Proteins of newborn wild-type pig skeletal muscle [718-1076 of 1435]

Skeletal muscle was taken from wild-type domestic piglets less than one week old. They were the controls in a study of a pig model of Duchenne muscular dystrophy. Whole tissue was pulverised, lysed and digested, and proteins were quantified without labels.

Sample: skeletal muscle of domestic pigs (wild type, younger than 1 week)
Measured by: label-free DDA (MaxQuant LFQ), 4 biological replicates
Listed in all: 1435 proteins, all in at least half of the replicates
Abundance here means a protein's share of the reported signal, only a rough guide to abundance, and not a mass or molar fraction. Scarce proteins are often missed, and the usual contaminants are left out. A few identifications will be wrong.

rank,gene_or_accession,protein_name,amount (ppm),seen_in
718,XP_020938417.1,carnosine synthase 1 isoform X2,45,4/4
719,XP_020947093.1,serine hydrolase-like protein 2 isoform X2,45,4/4
720,MICOS13,MICOS complex subunit MIC13,45,4/4
721,NP_001182266.1,peptidyl-prolyl cis-trans isomerase FKBP4,45,3/4
722,XP_020946619.1,parvalbumin alpha isoform X2,45,2/4
723,XP_020950359.1,60S ribosomal protein L18,44,4/4
724,NP_001231315.1,peptidyl-prolyl cis-trans isomerase D,44,4/4
725,XP_020943143.1,exportin-1 isoform X1,44,4/4
726,AHCY,Adenosylhomocysteinase,44,4/4
727,XP_020927726.1,protein SET isoform X3,44,3/4
728,XP_020928882.1,CDGSH iron-sulfur domain-containing protein 1,44,4/4
729,XP_020926319.1,laminin subunit beta-2,44,4/4
730,EIF2S1,Eukaryotic translation initiation factor 2 subunit 1,44,4/4
731,XP_013852605.1,selenium-binding protein 1 isoform X4,44,4/4
732,XP_013834519.2,importin-7 isoform X1,44,4/4
733,XP_003359993.1,alpha-1-syntrophin,43,4/4
734,NP_001106688.1,60S ribosomal protein L7,43,4/4
735,NP_001138314.1,NADH dehydrogenase,43,4/4
736,NP_999471.1,peroxisomal multifunctional enzyme type 2,43,4/4
737,XP_020930861.1,mitogen-activated protein kinase kinase kinase MLT isoform X2,43,4/4
738,ALDH2,"Aldehyde dehydrogenase, mitochondrial",43,4/4
739,NP_001138398.2,proteasome subunit beta type-6,43,4/4
740,XP_020944172.1,capZ-interacting protein isoform X1,43,4/4
741,NP_001106165.1,heterogeneous nuclear ribonucleoprotein A/B,43,4/4
742,XP_005663367.1,farnesyl pyrophosphate synthase isoform X4,43,4/4
743,XP_020956054.1,ecto-ADP-ribosyltransferase 3 isoform X2,42,4/4
744,XP_001926000.1,MICOS complex subunit MIC27 isoform X1,42,4/4
745,XP_005671204.1,annexin A11 isoform X2,42,4/4
746,XP_020950448.1,myosin-14 isoform X6,42,4/4
747,ARL6IP5,PRA1 family protein 3,42,4/4
748,EIF1B,Eukaryotic translation initiation factor 1b,42,3/4
749,XP_020934812.1,calnexin isoform X1,41,4/4
750,XP_003132745.1,60S ribosomal protein L24,41,3/4
751,XP_020932208.1,ras GTPase-activating protein-binding protein 1 isoform X1,41,4/4
752,XP_020930257.1,septin-2 isoform X2,41,4/4
753,XP_020937308.1,cysteine-rich protein 2 isoform X2,41,4/4
754,XP_020921924.1,pigment epithelium-derived factor isoform X1,41,4/4
755,XP_020921119.1,gamma-sarcoglycan isoform X7,41,4/4
756,XP_003124094.3,NADH dehydrogenase,41,3/4
757,NP_001230732.1,nuclear migration protein nudC,41,3/4
758,XP_005657832.1,septin-7 isoform X5,41,4/4
759,NP_001106151.1,transketolase,40,3/4
760,STAT5B,Signal transducer and activator of transcription 5B,40,4/4
761,NP_001124205.1,adenylosuccinate lyase,40,4/4
762,XP_020956013.1,"LETM1 and EF-hand domain-containing protein 1, mitochondrial isoform X2",40,4/4
763,CTSB,Cathepsin B,40,3/4
764,XP_003131544.1,26S proteasome non-ATPase regulatory subunit 3,40,4/4
765,XP_020932442.1,perilipin-5 isoform X1,40,4/4
766,NP_001233132.1,ATP-dependent RNA helicase DDX3X,40,4/4
767,XP_001929062.1,fibulin-5 isoform X3,40,4/4
768,XP_003125697.1,dermatopontin,40,4/4
769,CDC42,Cell division control protein 42 homolog,40,4/4
770,CAPN1,Calpain-1 catalytic subunit,40,4/4
771,XP_005665953.2,40S ribosomal protein S10 isoform X1,40,4/4
772,PSMC5,26S proteasome regulatory subunit 8,39,4/4
773,XP_003125950.3,calponin-3,39,4/4
774,XP_003123248.1,mitochondrial import inner membrane translocase subunit TIM44,39,4/4
775,NP_001254623.2,ceruloplasmin precursor,39,3/4
776,PREP,Prolyl endopeptidase,39,4/4
777,XP_003134774.1,leiomodin-2,39,4/4
778,XP_020950699.1,isochorismatase domain-containing protein 2 isoform X1,39,4/4
779,XP_020922253.1,collagen alpha-1(XV) chain,39,4/4
780,OXCT1,"Succinyl-CoA:3-ketoacid coenzyme A transferase 1, mitochondrial",39,4/4
781,NP_001182263.1,ELAV-like protein 1,39,4/4
782,XP_020944974.1,aspartyl/asparaginyl beta-hydroxylase isoform X1,39,3/4
783,XP_020951173.1,heterogeneous nuclear ribonucleoprotein R isoform X2,39,4/4
784,XP_001924364.2,"C-1-tetrahydrofolate synthase, cytoplasmic isoform X1",39,4/4
785,XP_020954178.1,muscular LMNA-interacting protein isoform X3,39,4/4
786,NP_001231936.1,basic leucine zipper and W2 domain-containing protein 2,38,4/4
787,XP_020938694.1,smoothelin-like protein 1,38,4/4
788,XP_003124275.1,26S proteasome non-ATPase regulatory subunit 13,38,4/4
789,NP_001161107.1,"isovaleryl-CoA dehydrogenase, mitochondrial",38,4/4
790,XP_020942644.1,"isoleucine--tRNA ligase, cytoplasmic isoform X1",38,4/4
791,XP_005666843.1,septin-11 isoform X8,38,4/4
792,XP_020934824.1,caldesmon isoform X4,38,4/4
793,XP_005663527.1,26S proteasome non-ATPase regulatory subunit 4 isoform X1,38,4/4
794,XP_003359292.1,40S ribosomal protein S24 isoform X5,38,4/4
795,XP_020940379.1,fibrillin-2,37,3/4
796,GSTO1,Glutathione S-transferase omega-1,37,4/4
797,SUMO2/SUMO4,Small ubiquitin-related modifier 2,37,4/4
798,XP_001928912.1,alpha-centractin,37,4/4
799,XP_005664048.1,nucleosome assembly protein 1-like 1 isoform X1,37,4/4
800,XP_020944848.1,junctophilin-1,37,4/4
801,XP_020957938.1,platelet glycoprotein 4 isoform X2,37,4/4
802,XP_003483483.2,"2-methoxy-6-polyprenyl-1,4-benzoquinol methylase, mitochondrial",37,4/4
803,XP_003480935.1,receptor expression-enhancing protein 5,37,4/4
804,SPARC,SPARC,36,4/4
805,NP_001231189.1,"arginine--tRNA ligase, cytoplasmic",36,4/4
806,CAV1,Caveolin-1,36,3/4
807,RPL11,Large ribosomal subunit protein uL5,36,3/4
808,XP_020949745.1,tubulin polymerization-promoting protein family member 3,36,4/4
809,XP_013854105.1,reticulocalbin-3,36,4/4
810,XP_003132080.1,fatty aldehyde dehydrogenase isoform X2,36,4/4
811,XP_020947062.1,sorting and assembly machinery component 50 homolog isoform X1,36,4/4
812,XP_020934317.1,histone H2A.V,36,3/4
813,SLC25A6,ADP/ATP translocase 3,36,4/4
814,XP_003135287.1,mitochondrial import inner membrane translocase subunit Tim8 A,36,4/4
815,XP_020921548.1,tripeptidyl-peptidase 2 isoform X7,35,4/4
816,NP_001135462.1,60S ribosomal protein L26-like 1,35,3/4
817,NP_001182307.1,valine--tRNA ligase,35,3/4
818,NP_001172062.1,ubiquitin-conjugating enzyme E2 L3,35,4/4
819,XP_020924205.1,guanine nucleotide-binding protein G(i) subunit alpha-2 isoform X1,35,4/4
820,RPN2,Dolichyl-diphosphooligosaccharide--protein glycosyltransferase subunit 2,35,4/4
821,XP_003121581.3,eukaryotic translation initiation factor 3 subunit J,35,4/4
822,NP_001127815.1,actin-related protein 3,35,4/4
823,XP_020921804.1,AP-2 complex subunit beta isoform X2,35,4/4
824,XP_013850523.2,alpha-aminoadipic semialdehyde dehydrogenase,35,4/4
825,XP_005655861.2,programmed cell death protein 5,35,4/4
826,XP_020930028.1,AP-1 complex subunit beta-1 isoform X4,35,4/4
827,XP_020932186.1,delta-sarcoglycan isoform X1,34,4/4
828,XP_013835339.1,voltage-dependent L-type calcium channel subunit beta-1 isoform X4,34,4/4
829,XP_020956816.1,LIM and calponin homology domains-containing protein 1,34,4/4
830,XP_003126410.2,cullin-associated NEDD8-dissociated protein 1,34,4/4
831,XP_020922060.1,L-xylulose reductase,34,4/4
832,XP_020944640.1,beta-1-syntrophin,34,4/4
833,NP_001123430.1,antithrombin-III precursor,34,4/4
834,XP_005652934.1,UV excision repair protein RAD23 homolog A isoform X2,34,4/4
835,SDHC,"Succinate dehydrogenase cytochrome b560 subunit, mitochondrial",34,4/4
836,COPS4,COP9 signalosome complex subunit 4,34,4/4
837,XP_003357366.1,coatomer subunit delta,34,4/4
838,XP_020954305.1,serine/arginine-rich splicing factor 3,34,4/4
839,NP_001231288.1,tripartite motif-containing protein 54,34,4/4
840,NP_001103415.1,cadherin-13 precursor,34,4/4
841,RPS23,Small ribosomal subunit protein uS12,33,4/4
842,XP_020924718.1,sarcolemmal membrane-associated protein isoform X41,33,4/4
843,XP_013835617.1,glyoxalase domain-containing protein 4,33,4/4
844,NP_001231150.1,RNA-binding protein 14,33,4/4
845,XP_020954784.1,pyruvate kinase PKM isoform X8,33,3/4
846,NP_001231553.1,eukaryotic translation initiation factor 3 subunit I,33,4/4
847,EIF4A3,Eukaryotic initiation factor 4A-III,33,3/4
848,S100A6,Protein S100-A6,33,3/4
849,SAR1B,Small COPII coat GTPase SAR1B,33,4/4
850,XP_001924678.3,hepatoma-derived growth factor isoform X2,33,4/4
851,XP_020922076.1,"pyrroline-5-carboxylate reductase 1, mitochondrial isoform X3",33,4/4
852,XP_020937324.1,eukaryotic translation initiation factor 5,33,4/4
853,SRSF2,Serine/arginine-rich splicing factor 2,33,4/4
854,XP_020952097.1,far upstream element-binding protein 1 isoform X16,33,4/4
855,XP_020957110.1,ras GTPase-activating protein-binding protein 2 isoform X1,32,4/4
856,XP_020920404.1,supervillin isoform X1,32,3/4
857,XP_020929150.1,up-regulated during skeletal muscle growth protein 5,32,3/4
858,NP_999504.1,dnaJ homolog subfamily A member 4,32,4/4
859,ITIH1,Inter-alpha-trypsin inhibitor heavy chain H1,32,4/4
860,XP_020930538.1,striated muscle preferentially expressed protein kinase,32,4/4
861,NP_001231205.1,thioredoxin-like protein 1,32,4/4
862,XP_020949905.1,vacuolar protein sorting-associated protein 35,32,4/4
863,XP_003121807.3,acidic leucine-rich nuclear phosphoprotein 32 family member A,32,4/4
864,XP_005663429.1,tropomyosin alpha-3 chain isoform X13,32,4/4
865,XP_003127042.1,dnaJ homolog subfamily A member 2,32,4/4
866,XP_020930478.1,phenylalanine--tRNA ligase beta subunit isoform X1,32,4/4
867,XP_001925971.4,plastin-3,32,4/4
868,XP_020937609.1,"lamina-associated polypeptide 2, isoforms beta/delta/epsilon/gamma isoform X4",31,4/4
869,XP_003483009.1,26S proteasome non-ATPase regulatory subunit 12,31,4/4
870,NP_001172107.1,NADH dehydrogenase,31,4/4
871,XP_003357957.2,protein ADP-ribosylarginine hydrolase-like protein 1 isoform X1,31,4/4
872,RAB11A,Ras-related protein Rab-11A,31,4/4
873,XP_005673553.1,peroxiredoxin-4 isoform X2,31,4/4
874,XP_005672864.1,NSFL1 cofactor p47 isoform X1,31,4/4
875,XP_003132744.2,PEST proteolytic signal-containing nuclear protein,31,3/4
876,XP_020932267.1,activated RNA polymerase II transcriptional coactivator p15,31,4/4
877,XP_020936002.1,ribosomal protein S6 kinase alpha-3 isoform X1,30,4/4
878,XP_020922632.1,membrane primary amine oxidase,30,4/4
879,NP_001153558.1,prothymosin alpha,30,4/4
880,XP_020923238.1,alpha-2-antiplasmin,30,3/4
881,NP_001231762.1,alcohol dehydrogenase class-3,30,3/4
882,XP_020925076.1,coatomer subunit gamma-1,30,4/4
883,XP_005669508.1,tetranectin,30,4/4
884,XP_020924181.1,transforming protein RhoA isoform X1,30,4/4
885,NP_001173223.1,apolipoprotein A-II precursor,30,3/4
886,NP_001258897.1,"protein preY, mitochondrial",30,4/4
887,XP_005674521.2,MICOS complex subunit MIC26,30,4/4
888,PSMB7,Proteasome subunit beta type-7,30,4/4
889,XP_003132594.1,NADH dehydrogenase,30,4/4
890,XP_020954119.1,"N(G),N(G)-dimethylarginine dimethylaminohydrolase 2",30,4/4
891,NP_001107759.1,beta-sarcoglycan,30,3/4
892,RPS29,Small ribosomal subunit protein uS14,30,3/4
893,XP_005656654.1,integrin-linked protein kinase isoform X2,30,4/4
894,XP_020943702.1,band 4.1-like protein 2 isoform X1,30,3/4
895,NP_001121929.1,pre-mRNA-processing factor 19,30,4/4
896,MT-ND5,NADH-ubiquinone oxidoreductase chain 5,30,3/4
897,ITGB1,Integrin beta-1,30,4/4
898,XP_020919675.1,heterogeneous nuclear ribonucleoprotein K isoform X1,30,4/4
899,XP_020945028.1,acyl-protein thioesterase 1,30,4/4
900,XP_005660730.1,barrier-to-autointegration factor,29,4/4
901,NP_001231313.1,alpha-soluble NSF attachment protein,29,4/4
902,XP_020946444.1,sorting nexin-3 isoform X1,29,4/4
903,XP_020951248.1,chloride intracellular channel protein 4,29,4/4
904,NP_001231652.1,eukaryotic translation initiation factor 3 subunit D,29,4/4
905,NP_001231485.1,aminoacyl tRNA synthase complex-interacting multifunctional protein 2 isoform 1,29,4/4
906,XP_001928025.1,proteasome subunit alpha type-3,29,4/4
907,NP_001032810.1,cathepsin D precursor,29,4/4
908,XP_005669292.1,dehydrogenase/reductase SDR family member 7C isoform X2,29,4/4
909,NP_001106914.1,enoyl-CoA delta isomerase 2,29,4/4
910,XP_001927971.1,prostaglandin E synthase 2,29,4/4
911,XP_020944849.1,elongin-C,29,4/4
912,NP_001239142.1,"delta-1-pyrroline-5-carboxylate dehydrogenase, mitochondrial",29,3/4
913,XP_020942250.1,eukaryotic peptide chain release factor GTP-binding subunit ERF3A isoform X2,29,4/4
914,XP_001929518.1,"peptidyl-prolyl cis-trans isomerase F, mitochondrial isoform X1",29,4/4
915,XP_020956132.1,serine/threonine-protein phosphatase 2B catalytic subunit alpha isoform isoform X4,29,4/4
916,XP_020927169.1,"ATP-dependent 6-phosphofructokinase, liver type",29,3/4
917,XP_005653330.2,xaa-Pro dipeptidase,28,4/4
918,ITIH2,Inter-alpha-trypsin inhibitor heavy chain H2,28,3/4
919,NP_001302733.1,splicing factor U2AF 65 kDa subunit,28,4/4
920,NP_001161112.1,asparagine synthetase,28,3/4
921,NP_001230582.1,small nuclear ribonucleoprotein Sm D2,28,4/4
922,XP_003357724.1,cysteine and glycine-rich protein 1,28,4/4
923,XP_020936664.1,calpastatin isoform X25,28,4/4
924,XP_020950929.1,vesicle-associated membrane protein 3,28,4/4
925,XP_020936412.1,rab GDP dissociation inhibitor alpha isoform X2,28,3/4
926,CKB,Creatine kinase B-type,28,4/4
927,PKIA,cAMP-dependent protein kinase inhibitor alpha,28,4/4
928,XP_001927122.3,adipocyte plasma membrane-associated protein,28,4/4
929,XP_020920464.1,kinesin-1 heavy chain,28,4/4
930,XP_020953697.1,DNA-(apurinic or apyrimidinic site) lyase isoform X1,28,4/4
931,XP_020945106.1,TIP41-like protein isoform X3,28,4/4
932,XP_005667355.1,cullin-5 isoform X1,28,4/4
933,XP_003125563.2,eukaryotic translation initiation factor 3 subunit H isoform X1,28,3/4
934,XP_003354522.1,procollagen C-endopeptidase enhancer 1,28,3/4
935,NP_001230424.1,cytoplasmic dynein 1 intermediate chain 2,28,4/4
936,XP_020947557.1,"elongation factor Ts, mitochondrial",27,3/4
937,XP_020940420.1,S-phase kinase-associated protein 1,27,3/4
938,NP_001230350.1,ATP-dependent (S)-NAD(P)H-hydrate dehydratase isoform 1,27,4/4
939,XP_020944390.1,triadin isoform X2,27,4/4
940,XP_020940527.1,proline-rich basic protein 1,27,4/4
941,DDOST,Dolichyl-diphosphooligosaccharide--protein glycosyltransferase 48 kDa subunit,27,4/4
942,XP_020927605.1,heterogeneous nuclear ribonucleoprotein H3 isoform X2,27,4/4
943,XP_003128384.1,BAG family molecular chaperone regulator 2 isoform X1,27,4/4
944,XP_020924841.1,26S proteasome non-ATPase regulatory subunit 6,27,4/4
945,XP_003124036.3,catenin alpha-1,27,4/4
946,XP_020934645.1,chromobox protein homolog 3 isoform X2,27,4/4
947,XP_020944686.1,eukaryotic translation initiation factor 3 subunit E,27,4/4
948,XP_020933179.1,junctophilin-2,27,4/4
949,NP_001240850.1,mannose-6-phosphate isomerase,27,4/4
950,XP_020932303.1,"threonine--tRNA ligase, cytoplasmic",27,3/4
951,SAR1A,Small COPII coat GTPase SAR1A,27,3/4
952,NP_001123450.1,cytochrome b-c1 complex subunit 9,27,4/4
953,XP_003124023.1,eukaryotic peptide chain release factor subunit 1 isoform X1,27,4/4
954,XP_020921077.1,paraspeckle component 1 isoform X1,27,4/4
955,DHDH,"Trans-1,2-dihydrobenzene-1,2-diol dehydrogenase",27,4/4
956,XP_020931132.1,leucine-rich repeat flightless-interacting protein 1 isoform X1,26,4/4
957,NP_001231853.1,NADH dehydrogenase,26,3/4
958,NP_001278854.1,proliferating cell nuclear antigen,26,4/4
959,XP_003481932.1,basal cell adhesion molecule isoform X1,26,4/4
960,XP_013852092.1,regulator of microtubule dynamics protein 1 isoform X5,26,4/4
961,XP_020951826.1,small nuclear ribonucleoprotein Sm D1 isoform X2,26,4/4
962,XP_001926746.1,transmembrane emp24 domain-containing protein 10,26,4/4
963,XP_003130369.3,calcyclin-binding protein isoform X1,26,4/4
964,XP_005657776.1,zyxin,26,4/4
965,XP_003357187.1,protein kinase C delta-binding protein,26,4/4
966,XP_020929649.1,angiotensinogen,26,4/4
967,XP_013837221.1,twinfilin-2,26,4/4
968,NP_001231909.1,prefoldin subunit 3,26,4/4
969,PAFAH1B1,Platelet-activating factor acetylhydrolase IB subunit alpha,26,4/4
970,HPRT1,Hypoxanthine-guanine phosphoribosyltransferase,26,4/4
971,XP_020925395.1,importin subunit alpha-3 isoform X2,26,4/4
972,XP_003483480.1,endoplasmic reticulum resident protein 29,26,4/4
973,UBE2D2,Ubiquitin-conjugating enzyme E2 D2,26,3/4
974,XP_020951690.1,tubulin beta-6 chain,25,4/4
975,RDX,Radixin,25,4/4
976,XP_001926739.2,ras-related protein Rab-2A,25,4/4
977,XP_020920488.1,ras suppressor protein 1 isoform X3,25,4/4
978,XP_013838560.1,small nuclear ribonucleoprotein Sm D3 isoform X1,25,4/4
979,XP_005654813.1,glucosidase 2 subunit beta isoform X1,25,4/4
980,XP_005661078.1,caprin-1,25,4/4
981,XP_005668066.2,cytochrome b5 reductase 1 isoform X1,25,4/4
982,XP_003135349.1,ribose-phosphate pyrophosphokinase 1,25,4/4
983,NP_001137594.1,alpha-sarcoglycan precursor,25,4/4
984,XP_013841614.1,E3 ubiquitin-protein ligase HUWE1 isoform X11,25,4/4
985,XP_013853733.2,phosphorylase b kinase regulatory subunit beta isoform X3,25,4/4
986,XP_020939442.1,eukaryotic translation initiation factor 3 subunit G,25,4/4
987,XP_020926223.1,protein TFG isoform X4,25,3/4
988,XP_020923120.1,proteasome-associated protein ECM29 homolog isoform X2,25,4/4
989,XP_020925190.1,coatomer subunit beta,25,4/4
990,XP_020953005.1,transcription intermediary factor 1-beta isoform X3,25,4/4
991,XP_020923182.1,bleomycin hydrolase,25,4/4
992,XP_020950991.1,TAR DNA-binding protein 43,25,3/4
993,NP_001155875.1,ubiquitin thioesterase OTUB1,24,4/4
994,XP_020945664.1,cold shock domain-containing protein E1 isoform X4,24,3/4
995,RPL14,Large ribosomal subunit protein eL14,24,3/4
996,XP_001924714.2,"GTP:AMP phosphotransferase AK3, mitochondrial isoform X1",24,4/4
997,XP_020938452.1,dipeptidyl peptidase 3 isoform X3,24,4/4
998,XP_003123372.1,,24,4/4
999,XP_003360255.2,proteasome subunit alpha type-2,24,4/4
1000,XP_020922719.1,LIM and SH3 domain protein 1 isoform X1,24,4/4
1001,XP_020917931.1,eukaryotic translation initiation factor 3 subunit F,24,4/4
1002,XP_013834908.1,probable ATP-dependent RNA helicase DDX6 isoform X1,24,4/4
1003,NP_001231078.1,COP9 signalosome complex subunit 3,24,4/4
1004,XP_020938496.1,EH domain-binding protein 1-like protein 1 isoform X3,24,4/4
1005,XP_020951820.1,ubiquitin carboxyl-terminal hydrolase 14 isoform X2,24,4/4
1006,XP_003126064.4,mitochondrial import receptor subunit TOM22 homolog,24,4/4
1007,XP_003128059.3,UMP-CMP kinase,24,4/4
1008,XP_003358692.1,latexin,24,4/4
1009,XP_020926442.1,"1,4-alpha-glucan-branching enzyme",24,4/4
1010,XP_020920813.1,lambda-crystallin homolog isoform X2,24,4/4
1011,IMPA1,Inositol monophosphatase 1,24,3/4
1012,XP_020947486.1,"serine hydroxymethyltransferase, mitochondrial",23,4/4
1013,NP_001231183.1,ras-related protein Rab-5C,23,4/4
1014,XP_020941908.1,guanine nucleotide-binding protein G(I)/G(S)/G(T) subunit beta-2,23,3/4
1015,XP_020954569.1,ras GTPase-activating-like protein IQGAP1,23,4/4
1016,XP_003357689.2,poly,23,4/4
1017,XP_020923940.1,erythrocyte band 7 integral membrane protein,23,3/4
1018,XP_020946096.1,poly(U)-binding-splicing factor PUF60 isoform X2,23,4/4
1019,XP_020924726.1,filamin-B isoform X7,23,3/4
1020,XP_003354827.1,prenylcysteine oxidase 1,23,4/4
1021,XP_005652622.1,prefoldin subunit 5,23,4/4
1022,XP_020922744.1,pyridoxine-5-phosphate oxidase isoform X1,23,3/4
1023,RBP4,Retinol-binding protein 4,23,3/4
1024,XP_020924979.1,protein SEC13 homolog,23,4/4
1025,XP_020938314.1,src substrate cortactin isoform X2,22,3/4
1026,XP_020932993.1,microtubule-associated protein RP/EB family member 1 isoform X1,22,4/4
1027,NP_001177156.1,NHP2-like protein 1,22,4/4
1028,XP_013845657.1,small glutamine-rich tetratricopeptide repeat-containing protein alpha isoform X1,22,4/4
1029,MT-ND1,NADH-ubiquinone oxidoreductase chain 1,22,4/4
1030,XP_003359859.2,transportin-1 isoform X2,22,3/4
1031,XP_005659577.1,tropomyosin alpha-1 chain isoform X9,22,3/4
1032,RPL34,Large ribosomal subunit protein eL34,22,3/4
1033,XP_020934302.1,calcium/calmodulin-dependent protein kinase type II subunit beta isoform X8,22,4/4
1034,NP_001038024.1,serine/threonine-protein phosphatase PP1-alpha catalytic subunit,22,4/4
1035,RPL35,Large ribosomal subunit protein uL29,22,2/4
1036,NP_001230423.1,"RNA transcription, translation and transport factor protein",22,4/4
1037,NP_001231417.1,nucleobindin-1 precursor,22,4/4
1038,NP_001137167.1,"acetyl-coenzyme A synthetase, cytoplasmic",22,4/4
1039,NP_001230627.1,"1,2-dihydroxy-3-keto-5-methylthiopentene dioxygenase",22,4/4
1040,NP_001230567.1,maleylacetoacetate isomerase,22,4/4
1041,NP_001093400.1,fatty acid synthase,22,3/4
1042,XP_020956615.1,actin-binding LIM protein 2,22,4/4
1043,XP_003126917.1,ATP-dependent RNA helicase DDX19A,22,3/4
1044,XP_005663582.1,RNA-binding protein 8A isoform X2,22,3/4
1045,XP_020920826.1,ubiquitin carboxyl-terminal hydrolase isozyme L3 isoform X1,22,4/4
1046,NP_001161113.1,copper transport protein ATOX1,22,4/4
1047,XP_013834901.1,thy-1 membrane glycoprotein isoform X1,22,4/4
1048,XP_020940620.1,"leucine--tRNA ligase, cytoplasmic",22,3/4
1049,XP_020923822.1,26S proteasome non-ATPase regulatory subunit 5,22,3/4
1050,XP_020945963.1,"ubiquinone biosynthesis O-methyltransferase, mitochondrial isoform X2",22,4/4
1051,XP_020940028.1,drebrin isoform X3,22,3/4
1052,XP_003124496.1,coiled-coil-helix-coiled-coil-helix domain-containing protein 2,22,4/4
1053,XP_001927358.1,prefoldin subunit 2,21,4/4
1054,XP_020940134.1,tubulin-specific chaperone A,21,4/4
1055,XP_013854580.1,histone-binding protein RBBP4,21,3/4
1056,XP_020927370.1,protein-cysteine N-palmitoyltransferase HHAT-like protein isoform X3,21,4/4
1057,XP_003127167.2,eukaryotic translation initiation factor 3 subunit K isoform X2,21,3/4
1058,XP_013839887.1,isocitrate dehydrogenase,21,3/4
1059,NP_001177168.1,actin-related protein 2/3 complex subunit 2,21,4/4
1060,XP_001928742.1,coatomer subunit alpha isoform X2,21,4/4
1061,XP_005670197.1,60S ribosomal protein L35a,21,3/4
1062,XP_001928925.1,activator of 90 kDa heat shock protein ATPase homolog 1,21,4/4
1063,NP_001161887.1,non-specific lipid-transfer protein,21,4/4
1064,XP_020931393.1,calcium-binding protein 39,21,4/4
1065,XP_020945720.1,glutathione S-transferase Mu 1,21,3/4
1066,XP_001929028.1,"glutaredoxin-related protein 5, mitochondrial",20,4/4
1067,S100A11,Protein S100-A11,20,3/4
1068,XP_020931603.1,glypican-1 isoform X1,20,2/4
1069,XP_020955529.1,protein ERGIC-53,20,4/4
1070,XP_020920317.1,ubiquilin-1 isoform X1,20,3/4
1071,XP_003121503.3,"asparagine--tRNA ligase, cytoplasmic isoform X2",20,4/4
1072,XP_020951286.1,SH3 domain-binding glutamic acid-rich-like protein 3,20,4/4
1073,XP_003131937.2,smoothelin-like protein 2 isoform X3,20,4/4
1074,XP_020943085.1,calcineurin subunit B type 1,20,4/4
1075,XP_020921780.1,glyoxylate reductase/hydroxypyruvate reductase,20,4/4
1076,XP_005657854.1,RNA-binding protein 3 isoform X2,20,3/4